# GIMAP8 GTPase IMAP family member 8 in Homo sapiens

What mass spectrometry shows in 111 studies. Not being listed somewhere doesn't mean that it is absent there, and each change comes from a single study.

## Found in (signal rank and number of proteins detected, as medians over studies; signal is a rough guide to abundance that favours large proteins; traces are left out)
- pleura  rank 360 of 5500 (1 study)
- dermal microvascular endothelial cells  rank 770 of 6500 (1 study)
- intermediate monocytes  rank 730 of 4100 (1 study)
- peripheral blood mononuclear cells  rank 920 of 6300 (3 studies, 870 to 2000)
- liver sinusoidal endothelial cells  rank 1100 of 6800 (1 study)
- CD4+CCR6+ T cells  rank 960 of 5000 (1 study)
- memory T cells  rank 1100 of 5500 (1 study)
- aortic endothelial cells  rank 1200 of 6100 (2 studies, 740 to 1600)
- nasal mucosa  rank 980 of 4000 (1 study)
- naive T cells  rank 1200 of 5400 (1 study)
- iPSC-derived microglia  rank 1400 of 6500 (3 studies, 960 to 2300)
- cardiac endothelial cells  rank 1700 of 8400 (1 study)
- JeKo-1 cells  rank 1400 of 5500 (1 study)
- T-ALL cells  rank 1700 of 7500 (1 study)
- monocytes (Homo sapiens with Zika virus)  rank 1100 of 2800 (1 study)
- synovial membrane  rank 1700 of 7000 (1 study)
- liver endothelial cells  rank 1900 of 8400 (1 study)
- kidney endothelial cells  rank 1900 of 8500 (1 study)
- conventional CD4+ T cells  rank 1100 of 3000 (1 study)
- lung endothelial cells  rank 1900 of 8500 (1 study)
- endothelial colony forming cells  rank 1900 of 8300 (1 study)
- umbilical vein endothelial cells  rank 1600 of 5600 (4 studies, 1200 to 3200)
- CD4+ T cells  rank 1600 of 5300 (2 studies, 1300 to 1900)
- macrophages  rank 1300 of 3600 (2 studies, 1000 to 1600)
- dermal lymphatic endothelial cells  rank 1500 of 4600 (1 study)
- iPSC-derived endothelial cells  rank 1900 of 6700 (1 study)
- placenta barrier model  rank 1900 of 7000 (1 study)
- CD3+ T cells  rank 1300 of 3100 (1 study)
- monocytes  rank 1300 of 2900 (4 studies, 1000 to 1500)
- HUVEC  rank 2000 of 6500 (5 studies, 730 to 2600)
- CD8+ T cells  rank 1300 of 2600 (1 study)
- brain endothelial cells  rank 2400 of 8500 (1 study)
- brain microvascular endothelial cells  rank 2100 of 6500 (2 studies, 940 to 3200)
- blood outgrowth endothelial cells  rank 2400 of 8300 (1 study)
- monocyte-derived macrophages  rank 2000 of 5700 (3 studies, 1600 to 3600)
- lung  rank 2200 of 5800 (5 studies, 800 to 4400)
- regulatory T cells  rank 1600 of 3100 (1 study)
- heart left ventricle  rank 2500 of 6800 (2 studies)
- CD34+ hematopoietic stem/progenitor cells  rank 2500 of 7000 (1 study)
- iPSC-derived macrophages  rank 2700 of 7200 (2 studies, 2600 to 2900)
- spleen  rank 1800 of 3200 (1 study)
- activated CD4+ T cells  rank 2000 of 3400 (1 study)
- coronary artery endothelial cells  rank 2400 of 4800 (2 studies, 1800 to 3100)
- AML blasts  rank 2800 of 5800 (2 studies, 2400 to 3200)
- AML cells  rank 2800 of 6000 (1 study)
- endothelial cells  rank 2400 of 4300 (1 study)
- prostate cancer cells  rank 3700 of 9600 (1 study)
- iPSC-derived dopaminergic neurons  rank 3500 of 8800 (1 study)
- THP-1 macrophages (Homo sapiens with Vaccinia virus)  rank 3200 of 7200 (1 study)
- kidney tubulointerstitium  rank 3200 of 6800 (1 study)
- skeletal muscle  rank 2700 of 5100 (1 study)
- liver  rank 2600 of 4700 (6 studies, 1600 to 3700)
- mobilized peripheral blood CD34+ cells  rank 3600 of 8300 (1 study)
- THP-1 macrophages  rank 2800 of 5200 (4 studies, 2800 to 2900)
- T cells  rank 2700 of 4600 (2 studies, 2300 to 3100)
- induced regulatory T cells  rank 2400 of 3500 (1 study)
- right atrium  rank 3000 of 5200 (2 studies, 2500 to 3400)
- left ventricle  rank 3500 of 6700 (2 studies, 3400 to 3700)
- melanoma  rank 3700 of 7300 (1 study)
- T2 cells  rank 3000 of 4700 (1 study)
- heart  rank 2900 of 4200 (1 study)
- bone marrow plasma cells  rank 3400 of 5900 (1 study)
- subcutaneous adipose tissue  rank 3100 of 4800 (2 studies, 2700 to 3500)
- myocardium  rank 3600 of 6000 (1 study)
- peripheral blood leukemia cells  rank 3400 of 5500 (1 study)
- MV4-11 cells  rank 4300 of 8100 (2 studies, 4000 to 4600)
- pancreatic tumor  rank 4300 of 8200 (2 studies, 4200 to 4500)
- CD8+ CAR-T cells  rank 3900 of 6400 (1 study)
- lung tumor  rank 3800 of 5900 (2 studies, 2900 to 4600)
- peripheral blood AML blasts  rank 3700 of 5500 (1 study)
- metastatic pancreatic ductal adenocarcinoma tumor  rank 4200 of 7000 (1 study)
- lentoid bodies  rank 4700 of 8700 (1 study)
- breast tumor  rank 4200 of 6700 (1 study)
- head and neck squamous cell carcinoma tumor  rank 5000 of 9200 (1 study)
- breast  rank 4700 of 7300 (1 study)
- colorectal tumor  rank 6400 of 10000 (1 study)

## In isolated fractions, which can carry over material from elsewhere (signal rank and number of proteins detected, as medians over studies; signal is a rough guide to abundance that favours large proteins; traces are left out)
- cerebral cortex, microvessels  rank 1200 of 6100 (1 study)

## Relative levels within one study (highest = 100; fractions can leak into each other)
- RPMI-8402 cells 100, TALL-104 cells 95, PEER cells 82, BE-13 cells 69, down to KARPAS-45 cells 3
- iPSC-derived endothelial cells 100, HUVEC 60, induced pluripotent stem cells 8

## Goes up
- primary B cells isolated from human peripheral blood and cultured | EBV infection (4 days) vs uninfected | 3.1-fold (n=3)
- primary B cells isolated from human peripheral blood and cultured | EBV infection (7 days) vs uninfected | 3.9-fold (n=3)
- primary B cells isolated from human peripheral blood and cultured | EBV infection (14 days) vs uninfected | 4.9-fold (n=3)
- primary B cells isolated from human peripheral blood and cultured | EBV infection (28 days) vs uninfected | 4.5-fold (n=3)
- human iPSC-derived endothelial cells vs human induced pluripotent stem cells | iPSC-derived endothelial cells (day 21) vs undifferentiated iPSCs | 8.1-fold (n=3)
- human induced pluripotent stem cell-derived retinal pigment epithelium monolayers | 12 h after enzymatic dissociation vs undissociated monolayer | 2-fold (n=3)
- human induced pluripotent stem cell-derived retinal pigment epithelium monolayers | 48 h after enzymatic dissociation vs undissociated monolayer | 1.5-fold (n=3)
- human SEM B-cell acute lymphoblastic leukemia cells carrying an auxin-inducible degron on CTCF | CTCF degradation by IAA (48 h) vs untreated | 2-fold (n=3)
- PMA-differentiated human THP-1 macrophages | LPS + IFNγ (48 h) vs PBS control | 14-fold (n=4)

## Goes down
- sorted CD14++CD16- classical blood monocytes of adults | ARDS vs healthy control | 4.2-fold (n=4)
- primary human brain microvascular endothelial cells grown in culture | 50 µM morphine (24 h) vs untreated | 1.6-fold (n=3)
- primary human brain microvascular endothelial cells grown in culture | 100 µM morphine (24 h) vs untreated | 1.5-fold (n=3)
- surgically resected breast tissue from patients with triple-negative breast cancer | triple-negative breast tumor vs matched adjacent non-tumor tissue | 2.9-fold (n=9)
- brain microvessels isolated from post-mortem human cortex | development group (neonates and infants) vs children and adults | 3.3-fold (n=10)
- liver tissue from patients with hepatocellular carcinoma | hepatocellular carcinoma tumor vs adjacent non-tumor tissue | 2.2-fold (n=124)
- lung tissue of non-small cell lung cancer patients | lung tumor vs normal tumor-adjacent tissue | 2.5-fold (n=25)
- monocyte-derived myeloid cells from healthy human blood donors vs monocytes from healthy human blood donors | M1 macrophages vs monocytes | 3.5-fold (n=3)
- monocyte-derived myeloid cells from healthy human blood donors vs monocytes from healthy human blood donors | M2 macrophages vs monocytes | 7.3-fold (n=3)
- human macrophages cultured on type I collagen | M2a vs M1 polarization, both in 2D culture | 5.6-fold (n=2)
- in vitro stimulated primary human T cells | chronic vs acute stimulation at day 6 | 5.9-fold (n=3)
- human umbilical vein endothelial cells (HUVEC) cultured under flow or static conditions | laminar shear stress vs static | 1.8-fold (n=4)
- human umbilical vein endothelial cells (HUVEC) cultured under flow or static conditions | laminar vs oscillatory shear stress | 1.9-fold (n=4)

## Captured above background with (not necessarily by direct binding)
- pull-downs from human primary CD4+ T cells differentiated in culture into Th17 cells | anti-phospho-STAT3 (Y705) pull-down vs IgG control pull-down, scrambled siRNA | quantified only in Scrambled pSTAT3 (n=4)

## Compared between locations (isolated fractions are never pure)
- Homo sapiens | blood outgrowth endothelial cells vs umbilical vein endothelial cells, both untreated | 3.1-fold lower (n=3)
- Homo sapiens | immortalized HCMEC/D3 cells vs primary HBMVEC | 4.8-fold lower (n=3)
- Homo sapiens | HUVECs vs iPSCs | 7.1-fold higher (n=3)
- Homo sapiens | regulatory T cells vs conventional CD4+ T cells | 2-fold lower (n=3)